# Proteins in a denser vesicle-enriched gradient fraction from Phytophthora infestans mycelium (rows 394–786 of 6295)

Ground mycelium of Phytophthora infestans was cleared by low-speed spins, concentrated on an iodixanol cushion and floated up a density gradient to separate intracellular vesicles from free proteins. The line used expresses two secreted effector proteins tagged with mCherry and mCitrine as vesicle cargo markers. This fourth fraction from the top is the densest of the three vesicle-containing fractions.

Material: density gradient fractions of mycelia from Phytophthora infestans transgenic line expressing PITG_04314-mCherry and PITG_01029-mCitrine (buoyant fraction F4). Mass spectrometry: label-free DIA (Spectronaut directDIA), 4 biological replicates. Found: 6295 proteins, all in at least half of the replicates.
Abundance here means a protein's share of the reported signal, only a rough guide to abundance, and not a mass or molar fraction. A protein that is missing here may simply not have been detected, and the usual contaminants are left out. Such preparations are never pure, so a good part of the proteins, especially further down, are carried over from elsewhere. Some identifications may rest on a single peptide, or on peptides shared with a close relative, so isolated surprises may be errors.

Gene name,Protein name,Abundance (%)
PITG_14696,"serine hydroxymethyltransferase 1, mitochondrial precursor",0.04
PITG_04333,"3-oxo-5-alpha-steroid 4-dehydrogenase, putative",0.04
PITG_02283,conserved hypothetical protein,0.04
PITG_14612,"NADH dehydrogenase iron-sulfur protein 8, mitochondrial precursor",0.039
PITG_08704,"fatty acid desaturase, putative",0.039
PITG_03112,importin-like protein,0.039
PITG_04078,"Rab5 family GTPase, putative",0.039
PITG_05631,myosin-like protein,0.039
PITG_00442,"cytochrome c/c1 heme lyase, putative",0.039
PITG_05578,"catalase-peroxidase, putative",0.039
PITG_17069,"coatomer protein complex, putative",0.039
PITG_13370,conserved hypothetical protein,0.039
PITG_01654,"Delta(5) fatty acid desaturase, putative",0.038
PITG_05117,"glycine amidinotransferase, mitochondrial precursor",0.038
PITG_14910,conserved hypothetical protein,0.038
PITG_12562,elicitin-like protein,0.038
PITG_09964,cellulose synthase 2,0.038
PITG_03620,"histidinol-phosphate aminotransferase, putative",0.038
PITG_19054,"peroxisomal multifunctional enzyme, putative",0.038
PITG_10369,Mitochondrial Protein Translocase (MPT) Family,0.037
PITG_18437,"uricase, putative",0.037
PITG_09438,conserved hypothetical protein,0.037
PITG_00682,"carbonic anhydrase, putative",0.037
PITG_03614,signal recognition particle receptor subunit alpha,0.037
PITG_11069,villin-like protein,0.037
PITG_07405,"pyruvate kinase, putative",0.037
PITG_12049,conserved hypothetical protein,0.037
PITG_10169,26S protease regulatory subunit 7,0.036
PITG_02416,conserved hypothetical protein,0.036
PITG_02532,Ca2 :Cation Antiporter (CaCA) Family,0.036
PITG_14278,"eukaryotic translation initiation factor 4 gamma, putative",0.036
PITG_10160,"NADPH-cytochrome P450 reductase, putative",0.036
PITG_13014,"proliferation-associated protein, metalloprotease family M24X, putative",0.036
PITG_09846,"prolyl-tRNA synthetase, putative",0.036
PITG_04522,peptidyl-prolyl cis-trans isomerase,0.036
PITG_09367,"sterol 3-beta-glucosyltransferase, putative",0.036
PITG_01427,"DEAD/DEAH box RNA helicase, putative",0.036
PITG_21186,conserved hypothetical protein,0.036
PITG_09955,"acyl-CoA dehydrogenase family member 9, mitochondrial precursor",0.036
PITG_00503,"Rab32 family GTPase, putative",0.036
PITG_08002,"glucosylceramidase, putative",0.036
PITG_09289,"eukaryotic translation initiation factor 3 subunit F, putative",0.036
PITG_01922,40S ribosomal protein SA,0.035
PITG_02526,dynein heavy chain,0.035
PITG_01752,transketolase,0.035
PITG_17240,"eukaryotic translation initiation factor 3 subunit E-interacting protein, putative",0.035
PITG_08600,"vesicle-fusing ATPase, putative",0.035
PITG_03632,"H - or Na -translocating F-type, V-type and A-type ATPase (F-ATPase) Superfamily",0.035
PITG_00132,phosphoglycerate kinase,0.035
PITG_18312,conserved hypothetical protein,0.034
PITG_15852,"transmembrane protein, putative",0.034
PITG_05462,aldehyde dehydrogenase family 7 member A1,0.034
PITG_22661,Nitric oxide dioxygenase (Pi-NOD1),0.034
PITG_19608,"ribosomal protein L7Ae/L30e/S12e/Gadd4, putative",0.034
PITG_12864,asparaginyl-tRNA synthetase,0.034
PITG_15834,"transmembrane protein, putative",0.034
PITG_11329,Annexin (Annexin) Family,0.034
PITG_14727,"callose synthase, putative",0.034
PITG_18089,"protein transporter Sec61 subunit alpha, putative",0.034
PITG_12157,conserved hypothetical protein,0.033
PITG_15553,"inorganic pyrophosphatase, putative",0.033
PITG_09553,conserved hypothetical protein,0.033
PITG_17929,"signal peptidase complex catalytic subunit SEC11A, putative",0.033
PITG_13600,"eukaryotic translation initiation factor 3 subunit, putative",0.033
PITG_17244,zinc finger CDGSH domain-containing protein 1,0.033
PITG_14589,choline-phosphate cytidylyltransferase B,0.033
PITG_15392,leukotriene A-4 hydrolase-like protein,0.033
PITG_02483,"3-ketodihydrosphingosine reductase, putative",0.033
PITG_06423,conserved hypothetical protein,0.033
PITG_14456,"glutamyl-tRNA synthetase, putative",0.033
PITG_09434,conserved hypothetical protein,0.032
PITG_08304,"cGMP-dependent protein kinase, putative",0.032
PITG_15735,"protein kinase, putative",0.032
PITG_10967,"ras GTPase-activating protein-binding protein, putative",0.032
PITG_10979,"elongation factor 1-gamma, putative",0.032
PITG_14181,"long-chain fatty acid transporter, putative",0.032
PITG_10454,carbamoyl-phosphate synthase,0.032
PITG_09400,pyruvate kinase,0.032
PITG_00263,conserved hypothetical protein,0.032
PITG_07797,"methionyl-tRNA synthetase, putative",0.032
PITG_07328,manganese superoxide dismutase,0.032
PITG_05561,conserved hypothetical protein,0.032
PITG_07277,"exopolysaccharide phosphotransferase, putative",0.031
PITG_05672,conserved hypothetical protein,0.031
PITG_02684,"peptidyl-tRNA hydrolase, putative",0.031
PITG_06325,conserved hypothetical protein,0.031
PITG_06772,ATP-binding cassette sub-family F member 1,0.031
PITG_06385,conserved hypothetical protein,0.031
PITG_14818,"guanylate-binding protein, putative",0.031
PITG_13575,ATP-binding Cassette (ABC) Superfamily,0.031
PITG_13842,conserved hypothetical protein,0.031
PITG_03764,"polyribonucleotide nucleotidyltransferase, putative",0.03
PITG_15149,conserved hypothetical protein,0.03
PITG_19537,"calnexin, putative",0.03
PITG_12309,conserved hypothetical protein,0.03
PITG_21182,"apoptosis-inducing factor 1, putative",0.03
PITG_00146,glucose-6-phosphate 1-dehydrogenase,0.03
PITG_08001,"glucosylceramidase, putative",0.03
PITG_02502,T-complex protein 1 subunit zeta,0.03
PITG_14917,thioredoxin-like protein,0.03
PITG_14195,enolase,0.03
PITG_15449,branched-chain-amino-acid aminotransferase,0.03
PITG_00164,conserved hypothetical protein,0.03
PITG_02255,"histone H1, putative",0.03
PITG_03148,"Rab7 family GTPase, putative",0.03
PITG_10195,acyl-CoA desaturase,0.03
PITG_00229,26S protease regulatory subunit S10B,0.03
PITG_03235,60S ribosomal protein L35a-4,0.03
PITG_10462,conserved hypothetical protein,0.03
PITG_09699,conserved hypothetical protein,0.029
PITG_16275,"secreted RxLR effector peptide protein, putative",0.029
PITG_15407,ribosomal protein L34,0.029
PITG_20081,conserved hypothetical protein,0.029
PITG_11653,conserved hypothetical protein,0.029
PITG_18305,conserved hypothetical protein,0.029
PITG_11605,"aldehyde dehydrogenase, putative",0.029
PITG_03568,"DEAD/DEAH box RNA helicase, putative",0.029
PITG_07955,"xaa-Pro dipeptidase, metalloprotease family M24B, putative",0.029
PITG_19814,conserved hypothetical protein,0.029
PITG_02578,60S ribosomal protein L15-1,0.029
PITG_03956,conserved hypothetical protein,0.028
PITG_02627,conserved hypothetical protein,0.028
PITG_02479,T-complex protein 1 subunit theta,0.028
PITG_03032,conserved hypothetical protein,0.028
PITG_18067,RAC family serine/threonine-protein kinase,0.028
PITG_14008,conserved hypothetical protein,0.028
PITG_09436,conserved hypothetical protein,0.028
PITG_15652,"H/ACA ribonucleoprotein complex subunit, putative",0.028
PITG_13749,"2,3-bisphosphoglycerate-dependent phosphoglycerate mutase",0.028
PITG_13403,sphingolipid delta(4)-desaturase DES1-like protein,0.028
PITG_12151,"aspartyl-tRNA synthetase, putative",0.028
PITG_03081,26S proteasome non-ATPase regulatory subunit 2,0.028
PITG_00921,"phospholipase D, Pi-PLD-like-1",0.028
PITG_10300,electron transfer flavoprotein subunit beta,0.028
PITG_06604,"fumarate hydratase, mitochondrial precursor",0.028
PITG_08111,oxidoreductase htatip2-like protein,0.028
PITG_06741,conserved hypothetical protein,0.028
PITG_00133,"phosphoserine aminotransferase, putative",0.028
PITG_09285,conserved hypothetical protein,0.028
PITG_09872,"cell 5A endo-1,4-betaglucanase",0.028
PITG_01607,actin-like protein,0.027
PITG_06323,"endomembrane protein 70-like protein, putative",0.027
PITG_00471,pyridoxal biosynthesis lyase pdxS,0.027
PITG_16966,"2-oxoglutarate dehydrogenase E1 component, putative",0.027
PITG_01963,conserved hypothetical protein,0.027
PITG_00490,"protein phosphatase 2C, putative",0.027
PITG_06205,ATP-binding Cassette (ABC) Superfamily,0.027
PITG_09538,"mitochondrial carnitine/acylcarnitine carrier protein, putative",0.027
PITG_14939,"glucosidase, putative",0.027
PITG_11117,conserved hypothetical protein,0.027
PITG_03555,importin-like protein,0.027
PITG_01605,"serine palmitoyltransferase, putative",0.027
PITG_00930,conserved hypothetical protein,0.027
PITG_01960,conserved hypothetical protein,0.027
PITG_09441,Mitochondrial Protein Translocase (MPT) Family,0.027
PITG_15687,conserved hypothetical protein,0.027
PITG_09596,nucleoside diphosphate kinase B,0.027
PITG_09722,thioredoxin H-type,0.027
PITG_00585,peroxiredoxin-like protein,0.027
PITG_11459,conserved hypothetical protein,0.027
PITG_00879,"60S ribosomal protein L30, putative",0.026
PITG_09015,"NADH ubiquinone oxidoreductase, putative",0.026
PITG_04611,protein kinase,0.026
PITG_17683,conserved hypothetical protein,0.026
PITG_18235,"transmembrane protein, putative",0.026
PITG_08445,cystathionine gamma-lyase,0.026
PITG_11703,"lectin, putative",0.026
PITG_22568,"nuclease, putative",0.026
PITG_08802,"NAD-specific glutamate dehydrogenase, putative",0.026
PITG_13371,"60S ribosomal protein L31, putative",0.026
PITG_14888,conserved hypothetical protein,0.026
PITG_15525,"Rab21/Rab5 family GTPase, putative",0.025
PITG_03436,conserved hypothetical protein,0.025
PITG_01797,26S protease regulatory subunit 6A-A,0.025
PITG_11852,"C2 domain-containing protein, putative",0.025
PITG_05927,"mitochondrial import inner membrane translocase subunit, putative",0.025
PITG_07671,"NADP-specific glutamate dehydrogenase, putative",0.025
PITG_17592,"mannosyl-oligosaccharide glucosidase, putative",0.025
PITG_02664,"ATP-dependent RNA helicase DBP2, putative",0.025
PITG_01626,Drug/Metabolite Transporter (DMT) Superfamily,0.025
PITG_03873,rab GDP dissociation inhibitor alpha,0.025
PITG_09271,"ornithine aminotransferase, mitochondrial precursor",0.025
PITG_13405,conserved hypothetical protein,0.025
PITG_00070,conserved hypothetical protein,0.025
PITG_07885,eukaryotic translation initiation factor 2 subunit alpha,0.025
PITG_10293,"alcohol dehydrogenase, putative",0.025
PITG_17594,conserved hypothetical protein,0.025
PITG_12228,"NADH-cytochrome b5 reductase, putative",0.025
PITG_17384,conserved hypothetical protein,0.024
PITG_06649,"adenylyl cyclase-associated protein, putative",0.024
PITG_05579,"catalase-peroxidase, putative",0.024
PITG_02567,T-complex protein 1 subunit alpha,0.024
PITG_09796,"V-type proton ATPase subunit E, putative",0.024
PITG_02267,"coatomer subunit beta, putative",0.024
PITG_11648,"chitobiosyldiphosphodolichol beta-mannosyltransferase, putative",0.024
PITG_01783,acetyl-CoA acetyltransferase,0.024
PITG_12158,Annexin (Annexin) Family,0.024
PITG_16666,conserved hypothetical protein,0.024
PITG_17958,"heme/steroid binding domain-containing protein, putative",0.024
PITG_18725,conserved hypothetical protein,0.024
PITG_09450,conserved hypothetical protein,0.024
PITG_09387,"aspartyl protease family A01A, putative",0.024
PITG_17325,"lipase, putative",0.024
PITG_17549,myosin-like protein,0.024
PITG_03551,histone H3,0.024
PITG_03804,myosin-like protein,0.024
PITG_05240,"casein kinase, putative",0.024
PITG_16915,elongation factor Tu,0.024
PITG_09848,"medium-chain specific acyl-CoA dehydrogenase, mitochondrial precursor",0.023
PITG_02122,glucosamine-fructose-6-phosphate aminotransferase,0.023
PITG_21765,conserved hypothetical protein,0.023
PITG_09963,"cellulose synthase catalytic subunit, putative",0.023
PITG_02026,"succinyl-CoA ligase subunit alpha, mitochondrial precursor",0.023
PITG_08609,"endomembrane protein 70-like protein, putative",0.023
PITG_19669,ubiquitin-like protein/ribosomal protein,0.023
PITG_12990,"glutathione transferase, theta class",0.023
PITG_03594,"protein transporter Sec31A, putative",0.023
PITG_08851,"FKBP-type peptidyl-prolyl cis-trans isomerase, putative",0.023
PITG_08032,P-type ATPase (P-ATPase) Superfamily,0.023
PITG_08416,conserved hypothetical protein,0.023
PITG_05156,secretory protein OPEL,0.023
PITG_01182,conserved hypothetical protein,0.023
PITG_01947,"COPII coat assembly protein SEC16, putative",0.023
PITG_02629,"nucleolin, putative",0.023
PITG_06664,conserved hypothetical protein,0.023
PITG_17452,importin alpha-2 subunit,0.023
PITG_09427,conserved hypothetical protein,0.023
PITG_04065,glycerol-3-phosphate dehydrogenase,0.022
PITG_20102,conserved hypothetical protein,0.022
PITG_10198,adenosylhomocysteinase,0.022
PITG_09556,guanine nucleotide-binding protein subunit beta-2-like protein,0.022
PITG_13826,"hybrid signal transduction histidine kinase, putative",0.022
PITG_02787,conserved hypothetical protein,0.022
PITG_13237,"alpha-actinin-1, putative",0.022
PITG_15892,"calcium/calmodulin dependent protein kinase, putative",0.022
PITG_06448,"pyruvate carboxylase, mitochondrial precursor",0.022
PITG_03832,"mitochondrial Rho GTPase, putative",0.022
PITG_12961,"alanyl-tRNA synthetase, mitochondrial precursor",0.022
PITG_13289,thioredoxin-like protein,0.022
PITG_21827,"Rab11 family GTPase, putative",0.022
PITG_01700,"inositol-3-phosphate synthase, putative",0.022
PITG_18735,"vacuolar protein sorting-associated protein, putative",0.022
PITG_03644,"Rab8 family GTPase, putative",0.022
PITG_17404,guanine nucleotide-binding protein,0.022
PITG_08795,conserved hypothetical protein,0.022
PITG_05540,conserved hypothetical protein,0.022
PITG_01070,conserved hypothetical protein,0.022
PITG_13319,myosin-like protein,0.022
PITG_12185,26S protease regulatory subunit 4,0.021
PITG_12154,conserved hypothetical protein,0.021
PITG_06215,conserved hypothetical protein,0.021
PITG_08234,DnaJ subfamily C member 2 protein,0.021
PITG_16211,conserved hypothetical protein,0.021
PITG_21071,threonyl-tRNA synthetase,0.021
PITG_00882,ATP-binding Cassette (ABC) Superfamily,0.021
PITG_01748,mitochondrial inner membrane protein OXA1,0.021
PITG_03575,anoctamin-like protein,0.021
PITG_08495,hypothetical protein,0.021
PITG_16048,triosephosphate isomerase,0.021
PITG_11111,"leucyl-tRNA synthetase, cytoplasmic, putative",0.021
PITG_18991,conserved hypothetical protein,0.021
PITG_14563,"ubiquinone biosynthesis monooxygenase, putative",0.021
PITG_11726,"ras family GTPase, putative",0.021
PITG_03549,"coatomer subunit gamma, putative",0.021
PITG_00458,"dihydrolipoyllysine-residue acetyltransferase component of pyruvate dehydrogenase complex, putative",0.021
PITG_01365,"protein kinase, putative",0.021
PITG_16107,rRNA biogenesis protein rrp5,0.021
PITG_16067,conserved hypothetical protein,0.021
PITG_04768,"crinkler (CRN) family protein, putative",0.021
PITG_14765,"GPI ethanolamine phosphate transferase, putative",0.021
PITG_07164,"serine protease family S10, putative",0.021
PITG_02740,"acetolactate synthase, mitochondrial precursor",0.021
PITG_09585,"secreted RxLR effector peptide protein, putative",0.021
PITG_15641,conserved hypothetical protein,0.021
PITG_20055,ATP-binding Cassette (ABC) Superfamily,0.021
PITG_10292,"alcohol dehydrogenase, putative",0.02
PITG_03993,"eukaryotic translation initiation factor 3 subunit H, putative",0.02
PITG_06281,conserved hypothetical protein,0.02
PITG_00912,"3-hydroxyisobutyrate dehydrogenase, putative",0.02
PITG_12318,ATP-binding Cassette (ABC) Superfamily,0.02
PITG_19768,conserved hypothetical protein,0.02
PITG_20344,conserved hypothetical protein,0.02
PITG_07024,inosine-5'-monophosphate dehydrogenase 2,0.02
PITG_13512,peptidyl-prolyl cis-trans isomerase B precursor,0.02
PITG_02137,"serine/threonine-protein phosphatase 2A 65 kDa regulatory subunit A, putative",0.02
PITG_16956,"transglutaminase elicitor, putative",0.02
PITG_09760,mucin-like protein,0.02
PITG_22117,transglutaminase elicitor-like protein,0.02
PITG_20374,conserved hypothetical protein,0.02
PITG_17725,conserved hypothetical protein,0.02
PITG_03546,hsp70-like protein,0.02
PITG_07455,P-type ATPase (P-ATPase) Superfamily,0.02
PITG_19671,N-acetyltransferase 10,0.02
PITG_10185,conserved hypothetical protein,0.02
PITG_05552,"heat shock protein 75 kDa, mitochondrial precursor",0.02
PITG_08184,phosphatidylinositide phosphatase SAC1-like protein,0.02
PITG_13128,7-dehydrocholesterol reductase,0.02
PITG_11701,"CLPTM1-like membrane protein, putative",0.02
PITG_10600,conserved hypothetical protein,0.02
PITG_10183,conserved hypothetical protein,0.02
PITG_06241,conserved hypothetical protein,0.019
PITG_12099,"serine protease family S09A, putative",0.019
PITG_16132,phosphatidylinositide phosphatase SAC1,0.019
PITG_01832,protein kinase,0.019
PITG_00058,protease inhibitor EpiC4,0.019
PITG_01227,conserved hypothetical protein,0.019
PITG_18474,"CCR4-NOT transcription complex subunit, putative",0.019
PITG_18717,H/ACA ribonucleoprotein complex subunit 3,0.019
PITG_08044,conserved hypothetical protein,0.019
PITG_03651,"phospholipase D, Pi-PXPH-PLD",0.019
PITG_20562,RAC family serine/threonine-protein kinase,0.019
PITG_03598,"6-phosphofructokinase, putative",0.019
PITG_18094,conserved hypothetical protein,0.019
PITG_04906,glutaredoxin,0.019
PITG_03425,"glycoside hydrolase, putative",0.019
PITG_12300,"phosphoribosylglycinamide synthetase, putative",0.019
PITG_03738,2-isopropylmalate synthase,0.019
PITG_06710,conserved hypothetical protein,0.019
PITG_13056,Mitochondrial Carrier (MC) Family,0.018
PITG_16069,heat shock protein 101,0.018
PITG_19208,conserved hypothetical protein,0.018
PITG_11232,conserved hypothetical protein,0.018
PITG_18233,conserved hypothetical protein,0.018
PITG_00941,60S ribosomal protein L21-1,0.018
PITG_07341,conserved hypothetical protein,0.018
PITG_00613,26S protease regulatory subunit 8,0.018
PITG_07048,"superoxide dismutase, mitochondrial precursor",0.018
PITG_20994,conserved hypothetical protein,0.018
PITG_05011,"5A endo-1,4-betaglucanase, putative",0.018
PITG_07949,"alpha-tubulin, putative",0.018
PITG_07046,major vault protein,0.018
PITG_05537,"copper-transporting ATPase, putative",0.018
PITG_09445,conserved hypothetical protein,0.018
PITG_14863,"NADH-ubiquinone oxidoreductase, putative",0.018
PITG_00725,"N-acetylglucosamine-1-phosphotransferase subunits alpha/beta, putative",0.018
PITG_16760,"elongation of very long chain fatty acids protein, putative",0.018
PITG_00594,"chaperone protein dnaJ, putative",0.018
PITG_18311,glutathione peroxidase 1,0.018
PITG_19158,conserved hypothetical protein,0.018
PITG_15242,phosphate acetyltransferase,0.017
PITG_13122,ATP-binding Cassette (ABC) Superfamily,0.017
PITG_05617,"UDP-glucose 4-epimerase, putative",0.017
PITG_19164,Mitochondrial Protein Translocase (MPT) Family,0.017
PITG_00014,"26S proteasome non-ATPase regulatory subunit 13, putative",0.017
PITG_01950,"protein kinase, putative",0.017
PITG_14573,"AP-3 complex subunit delta, putative",0.017
PITG_17049,ATP-binding Cassette (ABC) Superfamily,0.017
PITG_06358,"callose synthase, putative",0.017
PITG_04831,regulator of chromosome condensation (RCC1)-like protein,0.017
PITG_02427,conserved hypothetical protein,0.017
PITG_09449,SCO1 family protein,0.017
PITG_13761,protoplast secreted protein 2 precursor,0.017
PITG_15476,malate dehydrogenase,0.017
PITG_05992,"tetrapyrrole (Corrin/Porphyrin) Methylase, putative",0.017
PITG_03119,conserved hypothetical protein,0.017
PITG_00048,conserved hypothetical protein,0.017
PITG_06853,conserved hypothetical protein,0.017
PITG_00177,allantoicase,0.017
PITG_05405,"arginyl-tRNA synthetase, putative",0.017
PITG_07953,3-ketoacyl-CoA thiolase A,0.017
PITG_20689,"eukaryotic translation initiation factor 3 subunit H, putative",0.017
PITG_11138,"fumarate reductase flavoprotein subunit, putative",0.017
PITG_00062,Mitochondrial Protein Translocase (MPT) Family,0.017
PITG_12670,conserved hypothetical protein,0.017
PITG_20383,conserved hypothetical protein,0.017
PITG_15846,conserved hypothetical protein,0.017
PITG_19049,conserved hypothetical protein,0.016
PITG_00193,conserved hypothetical protein,0.016
PITG_03044,"autophagy-related protein, putative",0.016
PITG_05505,conserved hypothetical protein,0.016
PITG_02458,conserved hypothetical protein,0.016
PITG_13728,NADH dehydrogenase,0.016
PITG_02813,conserved hypothetical protein,0.016
PITG_07974,conserved hypothetical protein,0.016
PITG_07699,"cytochrome P450, putative",0.016
PITG_02259,hsp70-like protein,0.016
PITG_01171,"signal recognition particle, putative",0.016
PITG_00194,"casein kinase II subunit, putative",0.016
PITG_19234,"choline/Carnitine O-acyltransferase, putative",0.016
PITG_06984,stromal cell-derived factor 2 precursor,0.016
PITG_07103,nuclear pore complex protein Nup155,0.016
PITG_03200,conserved hypothetical protein,0.016
PITG_14721,"12-oxophytodienoate reductase, putative",0.016
PITG_12677,conserved hypothetical protein,0.016
PITG_01514,"protoporphyrinogen oxidase, putative",0.016
PITG_14108,conserved hypothetical protein,0.016
PITG_02853,"3,2-trans-enoyl-CoA isomerase, mitochondrial precursor",0.016
PITG_18446,26S protease regulatory subunit 6B,0.016
PITG_08031,conserved hypothetical protein,0.016
PITG_18100,conserved hypothetical protein,0.016
PITG_03039,conserved hypothetical protein,0.016
PITG_02580,conserved hypothetical protein,0.016
PITG_21397,"ribose-phosphate pyrophosphokinase, putative",0.016